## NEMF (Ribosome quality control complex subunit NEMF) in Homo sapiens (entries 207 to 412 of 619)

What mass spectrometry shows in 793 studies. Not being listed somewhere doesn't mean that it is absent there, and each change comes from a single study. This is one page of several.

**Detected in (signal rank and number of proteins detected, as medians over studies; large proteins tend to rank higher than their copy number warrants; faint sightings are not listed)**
• liver endothelial cells [no. 2600 of 8400 (1 study)]
• U1 cells (Homo sapiens with Human immunodeficiency virus 1) [no. 2300 of 6400 (1 study)]
• JeKo-1 cells [no. 2100 of 5500 (1 study)]
• UM-UC-3 cells [no. 2000 of 5200 (1 study)]
• iPSC-derived microglia [no. 2300 of 6700 (2 studies, 1200 to 3400)]
• colon organoids [no. 2100 of 5400 (2 studies, 1400 to 2700)]
• U937 cells [no. 2100 of 5800 (5 studies, 1300 to 2600)]
• organotypic epidermis [no. 2300 of 6700 (1 study)]
• OCI-AML3 cells [no. 1900 of 4500 (2 studies, 1800 to 2000)]
• blood outgrowth endothelial cells [no. 2600 of 8300 (1 study)]
• pancreas [no. 2200 of 6200 (3 studies, 2000 to 2400)]
• SaOS-2 cells [no. 2100 of 5400 (2 studies, 1600 to 2600)]
• PC-3 cells [no. 2200 of 6000 (8 studies, middle half 2000 to 2300)]
• RCC4 cells [no. 2300 of 6300 (1 study)]
• MCF-7 cells [no. 2300 of 6400 (21 studies, middle half 1700 to 2400)]
• urothelial tumoroids [no. 1800 of 3800 (1 study)]
• SK-N-SH cells (Homo sapiens with Severe acute respiratory syndrome coronavirus 2) [no. 1900 of 4600 (1 study)]
• OKF6/TERT1 cells [no. 1800 of 4100 (1 study)]
• SK-N-BE(2) cells [no. 2300 of 6600 (2 studies, 2200 to 2400)]
• 451Lu cells [no. 1800 of 4000 (1 study)]
• kidney tubulointerstitium [no. 2400 of 6800 (1 study)]
• fibroblasts [no. 2400 of 6800 (5 studies, 720 to 3600)]
• THP-1 macrophages [no. 2200 of 5500 (6 studies, 1400 to 2800)]
• MCF10A cells [no. 2500 of 7200 (5 studies, 770 to 3300)]
• HFF-1 cells [no. 2000 of 4700 (4 studies, 1800 to 2600)]
• MD55A3 cells [no. 2600 of 7700 (1 study)]
• PEO1 cells [no. 2300 of 6300 (1 study)]
• THP-1 cells [no. 2200 of 5500 (14 studies, middle half 1300 to 2400)]
• differentiated neurons [no. 1700 of 3200 (1 study)]
• OVSAHO cells [no. 2100 of 5000 (1 study)]
• Kasumi-1 cells [no. 1900 of 4200 (3 studies, 1600 to 2100)]
• endothelial colony forming cells [no. 2700 of 8300 (1 study)]
• Flp-In T-REx 293 cells [no. 2700 of 8300 (1 study)]
• Huh7 cells (Homo sapiens with Severe acute respiratory syndrome coronavirus 2) [no. 2300 of 5900 (2 studies, 2200 to 2400)]
• HEK293 cells [no. 2500 of 7100 (31 studies, middle half 2000 to 3300)]
• astrocytes [no. 2100 of 4800 (2 studies, 1800 to 2400)]
• BJ-5ta cells [no. 2400 of 6400 (1 study)]
• iPSC-derived cardiac cells [no. 2500 of 6800 (1 study)]
• medulloblastoma tumor [no. 2700 of 8300 (1 study)]
• A549 cells (Homo sapiens with Human adenovirus C serotype 5) [no. 2300 of 5600 (1 study)]
• keratinocytes [no. 2000 of 4400 (2 studies)]
• 22Rv1 cells [no. 2400 of 6300 (4 studies, 1200 to 3100)]
• temporal cortex [no. 2100 of 4800 (2 studies, 1700 to 2500)]
• glioblastoma cells [no. 2500 of 6800 (4 studies, 1500 to 3400)]
• esophagus [no. 2300 of 5800 (3 studies, 780 to 2400)]
• colon cancer cells [no. 2400 of 6100 (1 study)]
• HFFF2 cells (Homo sapiens with Human betaherpesvirus 5) [no. 2500 of 6800 (1 study)]
• kidney [no. 1800 of 3600 (2 studies, 280 to 3400)]
• choroid plexus organoids [no. 2400 of 6300 (1 study)]
• SK-HEP-1 cells [no. 1900 of 3600 (1 study)]
• lung tumor [no. 2500 of 6600 (3 studies, 2000 to 2500)]
• A549-ACE2 cells [no. 2300 of 5700 (3 studies, 740 to 3700)]
• SiHa cells (Homo sapiens with Human papillomavirus type 16) [no. 1900 of 3900 (1 study)]
• AMO-1 cells [no. 1600 of 2600 (1 study)]
• LGG275 astrocytoma cells [no. 2300 of 5300 (1 study)]
• bone marrow mesenchymal stromal cells [no. 2200 of 4800 (2 studies, 1700 to 2600)]
• MM.1S cells [no. 2300 of 5600 (4 studies, 1900 to 3700)]
• RD cells [no. 2700 of 7700 (2 studies, 2000 to 3400)]
• K562 cells [no. 2400 of 6100 (21 studies, middle half 1700 to 2600)]
• NCI-H660 cells [no. 3000 of 9500 (1 study)]
• induced pluripotent stem cells [no. 2800 of 7800 (13 studies, middle half 2300 to 3600)]
• SK-N-BE(2) cells (Homo sapiens with Human alphaherpesvirus 3) [no. 2300 of 5600 (1 study)]
• KM12C cells [no. 2600 of 6800 (1 study)]
• Calu-3 cells (Homo sapiens with Severe acute respiratory syndrome coronavirus 2) [no. 2700 of 7400 (3 studies, 1600 to 3100)]
• H441 cells [no. 2800 of 7700 (2 studies, 2700 to 2900)]
• OVCAR-8 cells [no. 2500 of 6300 (2 studies, 1300 to 3700)]
• A549-ACE2 cells (Homo sapiens with Severe acute respiratory syndrome coronavirus 2) [no. 2400 of 5700 (3 studies, 700 to 3700)]
• Merkel cell carcinoma xenograft tumor (Homo sapiens with Mus musculus) [no. 3300 of 11000 (1 study)]
• HT-29 cells [no. 2900 of 8300 (4 studies, 1800 to 3700)]
• HAP1 cells [no. 2700 of 7100 (9 studies, middle half 2000 to 3000)]
• SNU-387 cells [no. 2500 of 6300 (2 studies, 1500 to 3600)]
• SW620 cells [no. 2600 of 6800 (3 studies, 2600 to 3000)]
• DLD-1 cells [no. 2600 of 6600 (5 studies, 2200 to 4100)]
• MNT-1 cells [no. 2400 of 5800 (2 studies, 1400 to 3400)]
• SKM-1 cells [no. 2500 of 6000 (1 study)]
• AML cells [no. 2400 of 5700 (3 studies, 1800 to 3100)]
• TT cells [no. 2900 of 8100 (1 study)]
• Ramos cells [no. 2400 of 5500 (4 studies, 1800 to 3200)]
• iPS cells [no. 2700 of 7100 (2 studies, 2600 to 2900)]
• iPSC-derived endothelial cells [no. 2700 of 6700 (1 study)]
• dermal lymphatic endothelial cells [no. 2200 of 4600 (1 study)]
• umbilical vein endothelial cells [no. 2500 of 5900 (3 studies, 2500 to 2900)]
• microglia [no. 2800 of 7200 (1 study)]
• melanoma [no. 2800 of 7400 (2 studies, 2600 to 3000)]
• pancreatic islets [no. 2500 of 5800 (2 studies, 2100 to 2900)]
• olfactory neuroepithelial cells [no. 1800 of 2900 (1 study)]
• OVCAR-3 cells [no. 3100 of 8700 (2 studies, 2600 to 3500)]
• HEK293T cells [no. 2500 of 5800 (33 studies, middle half 1900 to 3000)]
• Capan-2 cells [no. 2300 of 4900 (1 study)]
• stratum corneum [no. 2000 of 3500 (1 study)]
• RPTEC/TERT1 cells [no. 2100 of 4000 (1 study)]
• nasal mucosa [no. 2100 of 4000 (1 study)]
• skin-derived mast cells [no. 2100 of 4100 (1 study)]
• Caco-2 cells (Homo sapiens with Severe acute respiratory syndrome coronavirus 2) [no. 2600 of 6300 (2 studies, 2400 to 2800)]
• MCF7-TR cells [no. 1900 of 3100 (1 study)]
• OCI cells [no. 1800 of 2900 (1 study)]
• colon goblet cells [no. 2700 of 6800 (1 study)]
• white matter [no. 2800 of 6900 (1 study)]
• JSQ-3 cells [no. 1900 of 3300 (1 study)]
• neuroepithelial stem cells [no. 1900 of 3200 (1 study)]
• H1299 cells [no. 2800 of 7300 (3 studies, 2300 to 3100)]
• skin fibroblasts [no. 2200 of 4300 (6 studies, 1000 to 3700)]
• colorectal cancer organoids [no. 2700 of 6300 (2 studies, 1500 to 3800)]
• UPMM3 cells [no. 1900 of 3200 (1 study)]
• NCI-H23 cells [no. 2600 of 6100 (2 studies, 2100 to 3100)]
• SK-OV-3 cells [no. 2300 of 4800 (3 studies, 2100 to 2500)]
• HCT-15 cells [no. 2500 of 5400 (1 study)]
• Mast97 cells [no. 3200 of 8700 (1 study)]
• KGN cells [no. 2200 of 4100 (1 study)]
• sperm [no. 2300 of 4500 (4 studies, 570 to 4200)]
• HFF-1 cells (Homo sapiens with Human betaherpesvirus 5) [no. 2400 of 5100 (1 study)]
• KM12SM cells [no. 2800 of 6700 (1 study)]
• ovarian carcinoma [no. 2300 of 4400 (1 study)]
• CD34+ hematopoietic stem/progenitor cells [no. 2900 of 7000 (1 study)]
• bronchial epithelial cells [no. 2300 of 4600 (2 studies, 1400 to 3200)]
• limbal epithelial stem cells [no. 2200 of 4100 (1 study)]
• brainstem organoids [no. 1900 of 3000 (1 study)]
• iPSC-derived macrophages [no. 2300 of 4500 (4 studies, 1800 to 2400)]
• dermal fibroblasts [no. 2600 of 5800 (6 studies, 1800 to 3800)]
• GAMG cells [no. 2900 of 7000 (2 studies, 2800 to 3000)]
• Burkitt lymphoma tumor [no. 2400 of 4900 (1 study)]
• bone marrow stromal stem cells [no. 2100 of 3700 (1 study)]
• Huh7 cells (Homo sapiens with SARS coronavirus) [no. 2800 of 6500 (1 study)]
• endothelial cells [no. 2300 of 4300 (1 study)]
• urothelial tumor cells [no. 2100 of 3700 (1 study)]
• Huh7 cells [no. 3000 of 7400 (9 studies, middle half 2600 to 3500)]
• QBI-293 cells [no. 2900 of 7000 (1 study)]
• entorhinal cortex [no. 2400 of 4800 (1 study)]
• gingival fibroblasts (Homo sapiens with Human alphaherpesvirus 1) [no. 2500 of 5200 (1 study)]
• Calu-3 cells [no. 3000 of 7400 (2 studies, 3000 to 3100)]
• SU.86.86 cells [no. 3100 of 7900 (1 study)]
• Caco-2 cells [no. 2800 of 6000 (4 studies, 1200 to 3500)]
• intermediate monocytes [no. 2300 of 4100 (1 study)]
• pancreatic tumor [no. 3200 of 8200 (2 studies, 2900 to 3500)]
• BE(2)-C cells [no. 3100 of 7400 (1 study)]
• HPAF-II cells [no. 2500 of 4900 (1 study)]
• HPAC cells [no. 2800 of 6100 (1 study)]
• AC16 cells (Homo sapiens with Severe acute respiratory syndrome coronavirus 2) [no. 2400 of 4400 (1 study)]
• H1792 cells [no. 1900 of 2900 (1 study)]
• AGS cells [no. 2600 of 5300 (3 studies, 2300 to 2800)]
• brain microvascular endothelial cells [no. 2600 of 5100 (4 studies, 2400 to 3600)]
• ChiPS4 cells [no. 2200 of 3900 (1 study)]
• iPSC-derived neurons [no. 3000 of 6900 (5 studies, 1600 to 5600)]
• SW480 cells [no. 3100 of 7400 (6 studies, 1700 to 4700)]
• exocrine pancreas [no. 3000 of 6700 (1 study)]
• Jurkat cells [no. 3100 of 7100 (10 studies, middle half 2600 to 3500)]
• iPSC-derived dopaminergic neurons [no. 3400 of 8800 (1 study)]
• U-87 MG cells [no. 3200 of 7900 (2 studies, 2600 to 3800)]
• neural progenitor cells [no. 2900 of 6500 (4 studies, 1400 to 3400)]
• meibomian gland carcinoma cells [no. 2200 of 3800 (1 study)]
• Panc-1 cells [no. 2900 of 6200 (6 studies, 1300 to 4100)]
• monocyte-derived macrophages [no. 2800 of 5900 (3 studies, 2100 to 3500)]
• cerebral organoids [no. 3000 of 6800 (4 studies, 2700 to 4300)]
• 143B cells [no. 2500 of 4500 (1 study)]
• A375 cells [no. 2900 of 6200 (10 studies, middle half 2400 to 3700)]
• perirhinal cortex [no. 2600 of 4900 (1 study)]
• PNT1A cells [no. 2700 of 5300 (1 study)]
• HFFF-TERT fibroblasts (Homo sapiens with human cytomegalovirus) [no. 2800 of 5800 (1 study)]
• OV231 cells [no. 3100 of 7200 (1 study)]
• HFF-1 cells (Homo sapiens with Monkeypox virus) [no. 2000 of 3000 (1 study)]
• monocytes [no. 2300 of 3900 (1 study)]
• fibroblasts (Homo sapiens with human cytomegalovirus) [no. 3000 of 6600 (1 study)]
• ovarian tumor [no. 3200 of 7300 (3 studies, 2700 to 4300)]
• VCaP cells [no. 2900 of 6300 (2 studies, 2300 to 3500)]
• liver spheroids [no. 2900 of 5900 (1 study)]
• Expi293F cells [no. 2200 of 3400 (1 study)]
• pancreatic cancer cells [no. 3100 of 7000 (2 studies, 2800 to 3400)]
• breast tumor [no. 2600 of 4900 (3 studies, 2400 to 2800)]
• blastocyst [no. 2800 of 5800 (1 study)]
• neural stem cells [no. 3400 of 8400 (2 studies, 3000 to 3800)]
• prostate cancer cells [no. 3400 of 8400 (2 studies, 2300 to 4500)]
• UPMM2 cells [no. 2000 of 3000 (1 study)]
• cortical organoids [no. 2900 of 6100 (1 study)]
• nasal epithelium ALI culture [no. 2500 of 4300 (1 study)]
• KURAMOCHI cells [no. 2700 of 5100 (1 study)]
• metastatic pancreatic ductal adenocarcinoma tumor [no. 3100 of 7000 (1 study)]
• hepatocytes [no. 2700 of 5200 (2 studies, 2100 to 3400)]
• skeletal muscle myotubes [no. 2200 of 3300 (1 study)]
• LS1034 cells [no. 3400 of 7900 (1 study)]
• proximal tubular epithelial cells [no. 3000 of 6400 (1 study)]
• liver [no. 3200 of 6900 (2 studies, 2900 to 3400)]
• cholangiocytes [no. 3300 of 7500 (1 study)]
• iPSC-derived cortical neurons [no. 2800 of 5500 (2 studies, 2100 to 3500)]
• T2 cells [no. 2600 of 4700 (1 study)]
• gastric cancer cell lines [no. 3300 of 7500 (1 study)]
• HepG2 cells [no. 3200 of 7200 (15 studies, middle half 2900 to 3700)]
• neurons [no. 2900 of 5800 (1 study)]
• telencephalic organoids [no. 2900 of 5900 (1 study)]
• nasal epithelium ALI culture (Homo sapiens with Severe acute respiratory syndrome coronavirus 2) [no. 2500 of 4300 (1 study)]
• SK-MEL-239 cells [no. 2600 of 4700 (1 study)]
• right atrium [no. 2800 of 5200 (1 study)]
• T-REx-293 cells [no. 3300 of 7100 (2 studies, 2500 to 4000)]
• hESC-derived organoids [no. 3300 of 7200 (1 study)]
• KMS-34 cells [no. 2700 of 4700 (1 study)]
• LX-2 cells [no. 3300 of 7300 (2 studies, 3200 to 3500)]
• tumor pericytes [no. 2900 of 5600 (1 study)]
• AsPC-1 cells [no. 2900 of 5300 (2 studies, 2700 to 3000)]
• pancreatic stroma [no. 2900 of 5300 (1 study)]
• mature monocyte-derived dendritic cells [no. 2400 of 3800 (1 study)]
• NCI-H292 cells [no. 3000 of 6000 (1 study)]
• iPSC-derived cardioids [no. 2700 of 4600 (1 study)]
• KYSE-270 cells [no. 3600 of 8300 (1 study)]
• HUVEC-CS cells [no. 3000 of 5900 (1 study)]
• bronchial epithelial cells (Homo sapiens with Severe acute respiratory syndrome coronavirus 2) [no. 2900 of 5400 (1 study)]
• double-positive cells [no. 3000 of 5800 (1 study)]
• granulosa cells [no. 2900 of 5200 (2 studies, 2700 to 3000)]